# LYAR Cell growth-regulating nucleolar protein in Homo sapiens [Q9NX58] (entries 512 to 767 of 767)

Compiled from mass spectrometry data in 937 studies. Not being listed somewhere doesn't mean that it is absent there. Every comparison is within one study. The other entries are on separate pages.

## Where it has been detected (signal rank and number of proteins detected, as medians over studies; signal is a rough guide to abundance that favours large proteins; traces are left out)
- EA.hy926 cells  #3800 of 7900 (2 studies, 3100 to 4500)
- monocyte-derived mature dendritic cells  #2700 of 3800 (1 study)
- WaGa cells (Homo sapiens with Merkel cell polyomavirus)  #2800 of 4200 (1 study)
- monocyte-derived macrophages  #3300 of 5800 (3 studies, 1400 to 3400)
- pelvis bone marrow  #3200 of 5500 (1 study)
- NIH:OVCAR-3 cells  #3100 of 4900 (1 study)
- brain microvascular endothelial cells  #3200 of 5300 (3 studies, 2000 to 3300)
- endothelial cells  #2900 of 4300 (1 study)
- colorectal tumor  #4400 of 10000 (1 study)
- lung  #4300 of 9800 (2 studies, 4200 to 4400)
- skin organoid epidermis  #3700 of 7100 (1 study)
- RPTEC/TERT1 cells  #2800 of 4000 (1 study)
- liver endothelial cells  #4000 of 8400 (1 study)
- dermal fibroblasts  #3500 of 6200 (4 studies, 1900 to 5300)
- pelvis  #3300 of 5400 (1 study)
- blood outgrowth endothelial cells  #4100 of 8300 (1 study)
- intestinal organoid monolayers (Homo sapiens with microbial community)  #3600 of 6300 (1 study)
- tumor  #3600 of 6200 (1 study)
- retinal pigment epithelium  #3800 of 7100 (1 study)
- hepatocytes  #3300 of 5200 (2 studies, 3200 to 3500)
- breast tumor  #3100 of 4600 (1 study)
- intestinal epithelial cell monolayers  #3400 of 5500 (1 study)
- neutrophils  #3300 of 5000 (1 study)
- IGROV1 cells  #3400 of 5200 (1 study)
- NCI-H292 cells  #3600 of 6000 (1 study)
- Burkitt lymphoma tumor  #3300 of 4900 (1 study)
- organotypic epidermis  #3900 of 6700 (1 study)
- liver  #3700 of 5900 (4 studies, 2700 to 4800)
- colon mucosa  #3300 of 4900 (1 study)
- SaOS-2 cells  #4000 of 7000 (1 study)
- synovial fibroblasts  #3800 of 6000 (1 study)
- articular chondrocytes  #4100 of 7200 (1 study)
- iPSC-derived astrocytes (Homo sapiens with JC polyomavirus)  #4200 of 7600 (1 study)
- lung tumor  #4100 of 6800 (2 studies, 3500 to 4700)
- liver spheroids  #3900 of 5900 (1 study)
- endothelial colony forming cells  #4700 of 8300 (1 study)
- jejunal enteroids  #4300 of 6700 (1 study)
- cultured adipocytes  #4100 of 6000 (1 study)
- medulloblastoma  #4800 of 7700 (2 studies, 4000 to 5500)
- induced neurons  #4800 of 7600 (3 studies, 3400 to 5500)
- pancreas  #4400 of 6200 (1 study)
- iPSC-derived macrophages  #5300 of 9100 (1 study)
- exocrine pancreas  #4600 of 6700 (1 study)
- head and neck squamous cell carcinoma tumor  #5500 of 9200 (1 study)
- iPSC-derived dopaminergic neurons  #5600 of 8800 (1 study)
- medulloblastoma tumor  #5600 of 8300 (1 study)

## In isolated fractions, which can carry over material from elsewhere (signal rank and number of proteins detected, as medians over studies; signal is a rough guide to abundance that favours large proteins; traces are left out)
- HCT116 cells, nucleoli  #24 of 970 (1 study)
- HL-60 cells, nucleus  #86 of 1300 (1 study)
- HAP1 cells, nucleus  #150 of 2400 (1 study)
- HEK293T cells, microsomes  #240 of 6400 (1 study)
- Huh7 cells, nucleus  #240 of 4200 (1 study)
- HEK293 cells, polysome fractions 11-20  #200 of 2300 (1 study)
- HEK293 cells, nucleus  #140 of 1200 (1 study)
- Huh7 cells, polysomes  #150 of 990 (1 study)
- fibroblasts, ribosomes  #96 of 400 (1 study)
- K562 cells, lysosomes  #290 of 3700 (1 study)
- HEK293 cells, Sarkosyl-soluble fraction  #290 of 3300 (1 study)
- Huh7 cells, polysomes (Homo sapiens with Poliovirus)  #160 of 990 (1 study)
- MDA-MB-231 cells, nucleus  #350 of 4600 (1 study)
- SU-DHL-5 cells, chromatin  #330 of 3400 (1 study)
- Huh7 cells, polysomes (Homo sapiens with Zika virus)  #180 of 960 (1 study)
- KU812 cells, RNA-binding proteome  #220 of 1400 (1 study)
- HEK293 cells, polysome fractions 9-10  #330 of 2900 (1 study)
- Huh7 cells, polysomes (Homo sapiens with Dengue virus)  #200 of 880 (1 study)
- KBM-7 cells, chromatin  #440 of 3200 (1 study)
- naive pluripotent stem cells, chromatin  #600 of 5600 (1 study)
- HCT116 cells, nucleus  #470 of 3100 (4 studies, 170 to 1200)
- HEK293 cells, chromatin  #590 of 4500 (1 study)
- BEAS-2B cells, nucleus  #550 of 3600 (1 study)
- HCT116 cells, cytoplasm  #550 of 3200 (1 study)
- HF-TERT fibroblasts, cell surface (Homo sapiens with human cytomegalovirus)  #410 of 1700 (1 study)
- fibroblasts, nucleus (Homo sapiens with Murine respirovirus)  #830 of 6600 (1 study)
- fibroblasts, nucleus  #840 of 6600 (1 study)
- SK-N-AS cells, plasma membrane  #690 of 4400 (1 study)
- HEK293 cells, nucleoplasm  #660 of 3700 (2 studies, 620 to 710)
- MDA-MB-231 cells, mitochondria  #540 of 2100 (1 study)
- K562 cells, lysosomal insoluble fraction  #880 of 3600 (1 study)
- iPSC-derived cardiac fibroblast matrix, decellularized extracellular matrix  #1100 of 5700 (1 study)
- pancreatic cancer cell lines, nucleus  #790 of 2800 (1 study)
- HCT116 cells, membranes  #950 of 3800 (1 study)
- RPE1 cells, chromatin  #1300 of 4600 (1 study)
- LS1034 cells, culture medium  #1500 of 5700 (1 study)

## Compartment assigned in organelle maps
- nucleus  U2OS cells, NCI-H1975 cells, NCI-H2009 cells, NCI-H727 cells, liver, SGBS adipocytes, iNeurons, CFBE41o- cells
- nucleolus  HEK293 cells, U2OS cells, HCT116 cells

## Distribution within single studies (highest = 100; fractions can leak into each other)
- LCC2 cells 100, HCC1954 cells 100, BT-549 cells 87, HCC1569 cells 83, down to HCC1937 cells 51
- CAL-51 cells 100, SUM149PT cells 90, HCC38 cells 78, BT-20 cells 77, down to HCC1419 cells 49
- induced pluripotent stem cells 100, embryoid bodies 72, foreskin fibroblasts 41
- embryonic stem cells 100, embryoid bodies 67, foreskin fibroblasts 47
- Caki-1 cells 100, Caki-2 cells 98, ECRF24 cells 75, ACHN cells 47, down to A-498 cells 35
- SET-2 cells 100, UT-7 cells 100, NB4 cells 98, U-937 cells 75, down to RS4;11 cells 21
- A375 cells 100, SK-MEL-1 cells 91, RPMI-7951 cells 58, G-361 cells 50, down to SK-MEL-3 cells 19
- SU.86.86 cells 100, KYSE-270 cells 62, TT cells 16, COR-L24 cells 7
- embryonic stem cells 100, 2102Ep cells 89
- induced pluripotent stem cells 100, HUVEC 29, iPSC-derived endothelial cells 26
- Jurkat cells 100, HEK293T cells 49, SK-N-AS cells 49, CAL-33 cells 49
- HCT116 cells 100, HEK293T cells 64, U2OS cells 34, RPE1 cells 26
- PLC/PRF/5 cells 100, HepG2 cells 88, Huh7 cells 86, HLE cells 85, down to SNU-387 cells 19
- Jurkat cells 100, K562 cells 99, SK-MEL-2 cells 75, LPS141 cells 68, down to MCF7 cells 33
- Panc 10.05 cells 100, MIA PaCa-2 cells 76, SW1990 cells 62, AsPC-1 cells 57, down to HPAC cells 51
- K562 cells 100, Jurkat cells 65, HepG2 cells 64, HEK293 cells 55, down to U2OS cells 12
- CaOV3 cells 100, ES-2 cells 68, A2780 cells 62, NIH:OVCAR-3 cells 54, down to SK-OV-3 cells 26
- MDA-MB-231 cells mitochondria 100, MCF-12F cells mitochondria 81, T47D cells mitochondria 6
- MCF10A cells 100, MDA-MB-231 cells 80, BT-549 cells 30
- fractions of HEK293T cells: microsomes 100, REEP5-positive ER membrane vesicles 37, whole 30
- fractions of HEK293T cells: microsomes 100, SEC61b-positive ER membrane vesicles 43, whole 36

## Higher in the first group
- gemcitabine (20 nM, 24 h) vs untreated, in human A375 melanoma cells: 1.8-fold (n=3)
- 4 Gy ionizing radiation vs unirradiated, both PRDX6 knockdown, in human A549 lung carcinoma cells: 1.8-fold (n=3)
- SARS-CoV-2 infection vs mock, in primary human brain astrocytes cultured from healthy cortical tissue: 1.4-fold (n=3)
- HIV-1 and SARS-CoV-2 co-infection vs mock, in primary human brain astrocytes cultured from healthy cortical tissue: 1.5-fold (n=3)
- EBV infection (2 days) vs uninfected, in primary B cells isolated from human peripheral blood and cultured: 2.1-fold (n=3)
- EBV infection (4 days) vs uninfected, in primary B cells isolated from human peripheral blood and cultured: 2.5-fold (n=3)
- EBV infection (7 days) vs uninfected, in primary B cells isolated from human peripheral blood and cultured: 2.3-fold (n=3)
- EBV infection (14 days) vs uninfected, in primary B cells isolated from human peripheral blood and cultured: 1.7-fold (n=3)
- EBV infection (28 days) vs uninfected, in primary B cells isolated from human peripheral blood and cultured: 1.6-fold (n=3)
- colorectal cancer tumor vs adjacent normal tissue, in colon tissue from colorectal cancer patients: 3.1-fold (n=45)
- cPDS vs untreated, in human HEK293T cells: 1.6-fold (n=5)
- HCMV infection (72 h) vs mock, in wild-type cells, in human HFF-1 foreskin fibroblasts: 2.1-fold (n=4)
- HCMV infection (72 h) vs mock, in ZAP knockout cells, in human HFF-1 foreskin fibroblasts: 2.5-fold (n=4)
- iPSC 201B7 vs parental dermal fibroblasts, in human induced pluripotent stem cells 201B7 vs human dermal fibroblasts HDF1388 in culture: 4-fold (n=3)
- CTL019 CAR-T cells (3 days) vs no CAR-T cells, non-targeting control, in human JeKo-1 mantle cell lymphoma cells with CRISPR activation: 1.6-fold (n=3)
- chronic BRAF-inhibitor resistant vs parental, both DMSO-treated, in human K029A melanoma cells: 3.5-fold (n=3)
- hepatocellular carcinoma tumor vs adjacent non-tumor tissue, in liver tissue from patients with hepatocellular carcinoma: 2.4-fold (n=124)
- liver metastasis vs normal adjacent colon mucosa, in liver tissue of patients with metastatic colorectal cancer vs colon tissue of patients with metastatic colorectal cancer: 2.4-fold (n=4)
- MALAT1 knockdown vs negative control, in human LM3 hepatocellular carcinoma cells: 1.8-fold (n=3)
- classical Hodgkin lymphoma cells vs small lymphocytic lymphoma cells, in laser-microdissected cells from FFPE lymph node tissue of a patient with composite lymphoma: 2.9-fold (n=4, technical repeats)
- stimulation (anti-CD3/CD28, IL-12, IL-18, 18 h) vs IL-2 only, in IL-2 expanded human MAIT cells isolated from blood and cultured: 1.5-fold (n=4)
- co-culture with neural progenitor cells vs spheroids alone, in human MCF-7 breast cancer cells FACS-sorted from 3D spheroids: 1.4-fold (n=4)
- 12 h after enzymatic dissociation vs undissociated monolayer, in human induced pluripotent stem cell-derived retinal pigment epithelium monolayers: 1.6-fold (n=3)
- 48 h after enzymatic dissociation vs undissociated monolayer, in human induced pluripotent stem cell-derived retinal pigment epithelium monolayers: 1.6-fold (n=3)
- oxaliplatin vs untreated, both with scramble siRNA, in human SW620 colorectal cancer cells: 8.7-fold (n=3)
- oxaliplatin vs untreated, both with OGT knockdown, in human SW620 colorectal cancer cells: 2.5-fold (n=3)
- chronic vs acute stimulation at day 6, in in vitro stimulated primary human T cells: 1.7-fold (n=3)
- chronic vs acute stimulation at day 8, in in vitro stimulated primary human T cells: 2-fold (n=3)
- TNF plus cycloheximide (24 h) vs before treatment, in culture supernatant of human THP-1 cells: 1.7-fold (n=4)
- lytic reactivation vs latent, both UV-crosslinked, in XRNAX interphase extracts from KSHV-infected human TREx-BCBL1-RTA cells: 2.2-fold (n=2)
- TNF plus Smac mimetic plus IDN-6556 (3 h) vs untreated, in culture supernatant of human U937 cells: 2.4-fold (n=4)
- TNF plus Smac mimetic plus IDN-6556 (7 h) vs untreated, in culture supernatant of human U937 cells: 3.5-fold (n=4)

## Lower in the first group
- RTCB knockout vs non-targeting control, both pre-treated with interferon alpha, in human A549 lung adenocarcinoma cells pre-treated with interferon alpha: 2.1-fold (n=4)
- osteogenic induction for 14 days vs growth medium (day 0), mock control cells, in human ASC/TERT1 adipose-derived mesenchymal stem cells carrying an empty vector: 1.9-fold (n=3)
- SARS-CoV infection vs mock, both vehicle-treated, in primary normal human bronchial epithelial cells (NHBE) grown in culture: 1.6-fold (n=6)
- BT-549 triple-negative breast cancer cells vs non-tumorigenic MCF-10A cells, in human BT-549 breast cancer cells vs human MCF-10A breast epithelial cells: 3.2-fold (n=9)
- day 25 vs day 0 of differentiation, in human cerebral organoids derived from stem cells: 1.4-fold (n=4)
- cortical organoids (IDMA medium) vs undifferentiated iPSCs, in 10-week cortical organoids differentiated from human induced pluripotent stem cells vs human induced pluripotent stem cells (UCLiOO017-A-1 line): 7.2-fold (n=3)
- 14 days of differentiation (PBS) vs undifferentiated, in human neural stem cells differentiated in culture for 14 days vs human neural stem cells in culture: 2.7-fold (n=3)
- menadione vs untreated, in human DU145 prostate cancer cells: 1.5-fold (n=4)
- embryoid bodies vs iPSCs, in embryoid bodies differentiated from human hi12 iPSCs vs human hi12 induced pluripotent stem cells: 1.4-fold (n=3)
- embryoid body differentiation vs undifferentiated stem cells, in embryoid bodies differentiated from human HS980 embryonic stem cells vs human HS980 embryonic stem cells: 1.5-fold (n=3)
- YRDC knockdown vs control knockdown, both in high threonine medium, in human GSC456 glioblastoma stem cells: 1.6-fold (n=4)
- gefitinib-resistant HCC827/GR vs parental HCC827, in human HCC827 lung adenocarcinoma cells: 2.8-fold (n=3)
- TGFB1 (10 ng/mL, 48 h) vs untreated, in human HCCLM3 hepatocellular carcinoma cells: 1.8-fold (n=3)
- chronic heat stress 39 °C for 4 days vs 37 °C, Hsp90α knockout, in human HEK293T cells: 1.5-fold (n=3)
- venetoclax-azacitidine resistant subline vs parental, in human HL-60 acute myeloid leukemia cells: 1.6-fold (n=4)
- sodium butyrate (0.5 mM, 5 days) vs undifferentiated, in human HL-60 clone 15 cells: 1.7-fold (n=4)
- sodium butyrate plus IL-5 (5 days) vs undifferentiated, in human HL-60 clone 15 cells: 1.8-fold (n=4)
- LYN knockout vs wild type, in secreted proteins in serum-free conditioned medium of human HS-5 bone marrow stromal cells: quantified only in LYN WT (n=3)
- ionizing radiation-induced senescence vs proliferating cells, in human hTERT RPE-1 retinal pigment epithelial cells: 3.1-fold (n=4)
- SARS-CoV infection (48 h) vs mock, in human Huh7 hepatoma cells: 1.4-fold (n=3)
- poliovirus (3 h) vs mock, in polysomes isolated from human Huh7 cells: 1.6-fold (n=3)
- poliovirus (4 h) vs mock, in polysomes isolated from human Huh7 cells: 2.5-fold (n=3)
- induced hepatocytes vs iPSCs, both control, in induced hepatocytes differentiated from human iPSCs in culture vs human induced pluripotent stem cells: 3.7-fold (n=5)
- Ngn2-induced neurons (18 days) vs hiPSCs, in human hiPSC-derived Ngn2-induced neurons vs human hiPSCs: 5.3-fold (n=2)
- differentiation time point 10 vs time point 1, in human iPSC-derived NGN2-induced glutamatergic neurons: 3.4-fold (n=2)
- day 1 vs day 0 of neuronal differentiation, in H9 human embryonic stem cells differentiating into induced neurons by NGN2 induction: 2.5-fold (n=2)
- day 2 vs day 0 of neuronal differentiation, in H9 human embryonic stem cells differentiating into induced neurons by NGN2 induction: 4.1-fold (n=2)
- day 4 vs day 0 of neuronal differentiation, in H9 human embryonic stem cells differentiating into induced neurons by NGN2 induction: 4.8-fold (n=2)
- day 6 vs day 0 of neuronal differentiation, in H9 human embryonic stem cells differentiating into induced neurons by NGN2 induction: 4.6-fold (n=2); this study has 3 more such comparisons
- day 40 neurons vs undifferentiated iPSCs, in human iPSC-derived NGN2-induced glial-free excitatory neurons (igNeurons) differentiated from iPSCs: 410-fold (n=3)
- day 7 of neuronal induction vs undifferentiated iPSCs, in human iPSC-derived cells carrying doxycycline-inducible NGN2, cultured feeder-free: 5.6-fold (n=3)
- day 14 of neuronal induction vs undifferentiated iPSCs, in human iPSC-derived cells carrying doxycycline-inducible NGN2, cultured feeder-free: 6.4-fold (n=3)
- pro-fibrotic conditions (no bFGF, higher seeding density) vs control (bFGF), in decellularized extracellular matrix deposited by iPSC-derived cardiac fibroblasts: 2.3-fold (n=3)
- day 60 vs day 5 of maturation, wild type, in human iPSC-derived cardiomyocytes: 7.3-fold (n=3)
- day 60 vs day 5 of maturation, cTnC D65A mutant, in human iPSC-derived cardiomyocytes: 4.1-fold (n=3)
- iPSC-derived endothelial cells (day 21) vs undifferentiated iPSCs, in human iPSC-derived endothelial cells vs human induced pluripotent stem cells: 3.1-fold (n=3)
- day 17 of differentiation vs day 0, in human induced pluripotent stem cells differentiated into keratinocytes in culture: 3.3-fold (n=5)
- day 3 of neuronal differentiation vs undifferentiated iPSCs, in human KOLF2.1J iPSCs differentiated into neurons in culture: 1.9-fold (n=5)
- day 7 of neuronal differentiation vs undifferentiated iPSCs, in human KOLF2.1J iPSCs differentiated into neurons in culture: 2.7-fold (n=5)
- day 10 of neuronal differentiation vs undifferentiated iPSCs, in human KOLF2.1J iPSCs differentiated into neurons in culture: 5.1-fold (n=5)
- day 14 of neuronal differentiation vs undifferentiated iPSCs, in human KOLF2.1J iPSCs differentiated into neurons in culture: 8-fold (n=5); this study has 2 more such comparisons
- day 5 vs day 0 of doxycycline-induced NGN3 differentiation, in human NGN3-inducible iPSC-derived neurons (NGN3m line) differentiated in culture: 2.4-fold (n=3)
- day 5 vs day 3 of doxycycline-induced NGN3 differentiation, in human NGN3-inducible iPSC-derived neurons (NGN3m line) differentiated in culture: 2-fold (n=3)
- day 17 of differentiation vs day 0 iPSCs, in human Ff-I01 iPSCs differentiated into hepatocyte-like cells in 2D culture: 1.7-fold (n=2)
- day 21 of differentiation vs day 0 iPSCs, in human Ff-I01 iPSCs differentiated into hepatocyte-like cells in 2D culture: 2.3-fold (n=3)
- apical-out suspension culture vs Matrigel culture, both in differentiation medium for 6 days, in human jejunal enteroids derived from adult stem cells: 2.6-fold (n=4)
- ATP6V1E1 knockdown vs non-targeting control, in lysosomes isolated by Lyso-IP from human K562 CRISPRi cells (total lysosomal extract): 1.4-fold (n=3)
- apalutamide-resistant vs parental, in human LNCaP prostate cancer cells grown as 3D organoids in matrix: 1.8-fold (n=4)
- 10 nM R1881 vs ethanol vehicle, in human LNCaP cells grown in charcoal-stripped serum medium: 2-fold (n=3)
- day 15 of differentiation vs day 0, wild type, in human LUHMES cells differentiated towards neurons in culture: 9.4-fold (n=3)
- TGF-β1 (10 days) vs untreated, in human MCF10A cells: 1.6-fold (n=2)
- palbociclib (7 days) vs DMSO, in serum-containing medium, in human MDA-MB-231 breast cancer cells: 2.1-fold (n=2)
- palbociclib (7 days) vs DMSO, serum-free medium for the last 24 h, in human MDA-MB-231 breast cancer cells: 1.9-fold (n=3)
- doxycycline-induced EWSR1-FLI1 knockdown vs untreated, in human MHH-ES-1 Ewing sarcoma cells with doxycycline-inducible EWSR1-FLI1 shRNA: 1.8-fold (n=3)
- 0.5 µM azacytidine vs untreated, in human MOLM-13 acute myeloid leukemia cells: 2.2-fold (n=4)
- differentiation time point 10 vs time point 1, in human iPSC-derived patterned motor neurons: 3-fold (n=2)
- IGF1 supplementation vs none, day 8 of differentiation, in primary human myotubes differentiated in culture from skeletal muscle myoblasts in serum-free medium: 1.6-fold (n=4)
- IGF1 supplementation vs none, day 9 of differentiation, in primary human myotubes differentiated in culture from skeletal muscle myoblasts in serum-free medium: 1.6-fold (n=4)
- IGF1 supplementation vs none, day 10 of differentiation, in primary human myotubes differentiated in culture from skeletal muscle myoblasts in serum-free medium: 1.7-fold (n=4)
- day 10 vs day 1 of differentiation, with IGF1, in primary human myotubes differentiated in culture from skeletal muscle myoblasts in serum-free medium: 1.8-fold (n=4)
- ONECUT2 induction with doxycycline vs uninduced, in human NCI-H510 small cell lung cancer cells with doxycycline-inducible ONECUT2: 1.6-fold (n=4)
- day 21 neural stem cells vs day 0 iPSCs, in 3D neural stem cell spheroids derived from human SBAD2 iPSCs by neural induction vs human SBAD2 induced pluripotent stem cells: quantified only in hiPSC D0 (n=5)
- STAU1 knockdown vs control, in human RD embryonal rhabdomyosarcoma cells: 1.7-fold (n=3)
- doxycycline-induced EWSR1-FLI1 knockdown vs untreated, in human RD-ES Ewing sarcoma cells with doxycycline-inducible EWSR1-FLI1 shRNA: 1.9-fold (n=3)
- day 3 vs day 0 of neuronal induction, 2D culture, in human ReNcell neural stem cells differentiated into neurons: 1.6-fold (n=2)
- day 8 vs day 0 of neuronal induction, 2D culture, in human ReNcell neural stem cells differentiated into neurons: 2.8-fold (n=2)
- day 18 vs day 0 of neuronal induction, 2D culture, in human ReNcell neural stem cells differentiated into neurons: 2.5-fold (n=2)
- day 3 vs day 0 of neuronal induction, 3D culture, in human ReNcell neural stem cells differentiated into neurons: 1.7-fold (n=2); this study has 2 more such comparisons
- fixed for 20 min (1) vs fresh, in single human RKO cells: 1.5-fold (n=17)
- palbociclib 6 days vs 2 days, in human RPE1 cells arrested in G1 with palbociclib: 1.4-fold (n=3)
- retinoic acid (7 days) vs vehicle, in human SH-SY5Y neuroblastoma cells: quantified only in vehicle 7 d (n=3)
- differentiated vs undifferentiated, wild type, in human SH-SY5Y neuroblastoma cells: 2.4-fold (n=3)
- heterozygous USP7 knockout vs wild type, undifferentiated, in human SH-SY5Y neuroblastoma cells: 1.6-fold (n=3)
- FT671 vs DMSO, undifferentiated, in human SH-SY5Y neuroblastoma cells: 2.2-fold (n=3)
- 8 days vs 0 min of differentiation, in human pluripotent stem cells differentiating into cerebral organoids: 1.4-fold (n=4)
- EZH2 inhibitor vs DMSO, in human SU-DHL-6 diffuse large B cell lymphoma cells: 1.5-fold (n=4)
- DOT1L inhibitor plus EZH2 inhibitor vs DMSO, in human SU-DHL-6 diffuse large B cell lymphoma cells: 1.6-fold (n=4)
- MZ1-resistant vs parental, in human SUM159 breast cancer cells: 1.9-fold (n=4)
- hypoxia vs normoxia, both at pH 7.4, in human SW1222 colorectal cancer cells: 1.6-fold (n=3)

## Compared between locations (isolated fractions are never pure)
- embryonal carcinoma cells vs foreskin fibroblasts, in Homo sapiens: quantified only in EC cells (n=3)
- nucleus vs cytosol, resting cells, in Homo sapiens CD4+ T cells: 7.9-fold higher (n=3)
- nucleus vs cytoplasm in mock-infected cells, in Homo sapiens cultured cells: 130-fold higher (n=4)
- embryonic stem cells vs foreskin fibroblasts, in Homo sapiens: quantified only in hESCs (n=3)
- fibroblasts vs iPSCs, in Homo sapiens: 2.4-fold lower (n=3)
- foreskin fibroblasts vs H9 embryonic stem cells, in Homo sapiens: 1.7-fold lower (n=3)
- foreskin fibroblasts vs HS980 embryonic stem cells, in Homo sapiens: 2.1-fold lower (n=3)
- nuclear fraction vs cytoplasmic fraction, in Homo sapiens HEK293F cells: 2.7-fold higher (n=4)
- microsomes vs cell lysate, in human HEK293T cells expressing cleavable epitope-tagged REEP5: 3.2-fold higher (n=3)
- microsomes vs cell lysate, in human HEK293T cells expressing cleavable epitope-tagged SEC61b: 2.6-fold higher (n=3)
- HT-29 cells vs iPSCs, in Homo sapiens: 1.6-fold higher (n=3)
- HUVECs vs iPSCs, in Homo sapiens: 2.8-fold lower (n=3)
- KURAMOCHI vs CAOV3 cells, in Homo sapiens: 2.6-fold lower (n=6)
- CD44-negative GLAST-negative oligodendrocyte-like cells vs CD44-positive GLAST-positive astrocyte-like cells, in sorted cells of the IDH1-mutant astrocytoma-derived line LGG275 after growth factor withdrawal: 1.9-fold higher (n=3)
- liver sinusoidal endothelial cells vs hepatocytes, in Homo sapiens: 3-fold higher (n=3)
- nucleus vs whole cell input, in human neural stem cells: 1.7-fold higher (n=4)
- nucleus vs cytosol, in human neural stem cells: 1.8-fold higher (n=4)
- hSYN1::dTomato+ neurons vs SOX2::EGFP+ progenitors at day 60, in Homo sapiens: 1.3-fold lower (n=3)
- RKO cells vs iPSCs, in Homo sapiens: 1.4-fold higher (n=3)
- SCC-25 cells vs HSC-6 cells, in Homo sapiens: 2.5-fold lower (n=3)

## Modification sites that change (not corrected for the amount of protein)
- S258 phosphorylation (Q9NX58): MRTX1257 (24 h) vs DMSO, in human NCI-H358 lung cancer cells: 4-fold lower (n=4)
- S258 phosphorylation (Q9NX58): MRTX1257 (72 h) vs DMSO, in human NCI-H358 lung cancer cells: 1.3-fold lower (n=4)
- S258 phosphorylation (Q9NX58): MRTX1257 (24 h) vs DMSO, in human MIA PaCa-2 pancreatic cancer cells: 1.7-fold lower (n=4)
- S258 phosphorylation (Q9NX58): MRTX1257 (24 h) vs DMSO, in human SW837 colorectal cancer cells: 2.5-fold lower (n=4)
- S276 phosphorylation (Q9NX58): rapamycin (1 h) vs untreated in DMEM, in human A549 cells: 3.6-fold lower (n=6)
- S276 phosphorylation (Q9NX58): VEGFA (15 min) vs untreated, in human coronary artery endothelial cells in culture: 5.2-fold higher (n=4)
- S276 phosphorylation (Q9NX58): MRTX1257 (24 h) vs DMSO, in human NCI-H358 lung cancer cells: 3.2-fold lower (n=4)
- S276 phosphorylation (Q9NX58): activation for 15 min vs unstimulated, in human Jurkat T cells: 2.5-fold higher (n=3)
- S276 phosphorylation (Q9NX58): MRTX1257 (24 h) vs DMSO, in human MIA PaCa-2 pancreatic cancer cells: 1.8-fold lower (n=4)
- S276 phosphorylation (Q9NX58): cisplatin for 24 h vs untreated, V5 control cells, in human OVCAR5 ovarian cancer cells: quantified only in V5 untreated (n=4)
- S276 phosphorylation (Q9NX58): cisplatin for 24 h vs untreated, V5-CT45 cells, in human OVCAR5 ovarian cancer cells: 4.1-fold higher (n=4)
- S276 phosphorylation (Q9NX58): USP7 inhibitor (2 h) vs untreated, in human retinal pigment epithelial cells: 1.7-fold higher (n=3)
- S276 phosphorylation (Q9NX58): USP7 inhibitor (4 h) vs untreated, in human retinal pigment epithelial cells: 1.8-fold higher (n=2)
- S276 phosphorylation (Q9NX58): okadaic acid vs untreated, in human retinal pigment epithelial cells: 1.4-fold higher (n=3)
- S276 phosphorylation (Q9NX58): DYRK1B-SFB overexpression (doxycycline, 36 h) vs DYRK1B control line, in human RPE1 epithelial cells: 1.3-fold lower (n=2)
- S276 phosphorylation (Q9NX58): DYRK1A(WT)-SFB overexpression vs parental, in human RPE-1 retinal pigment epithelial cells: 1.4-fold lower (n=4)
- S276 phosphorylation (Q9NX58): kinase-dead DYRK1A(K188R)-SFB vs wild-type DYRK1A-SFB overexpression, in human RPE-1 retinal pigment epithelial cells: 1.5-fold higher (n=4)
- S276 phosphorylation (Q9NX58): 4 days vs 0 min of differentiation, in human pluripotent stem cells differentiating into cerebral organoids: 1.4-fold lower (n=4)
- S276 phosphorylation (Q9NX58): 8 days vs 0 min of differentiation, in human pluripotent stem cells differentiating into cerebral organoids: 1.6-fold lower (n=4)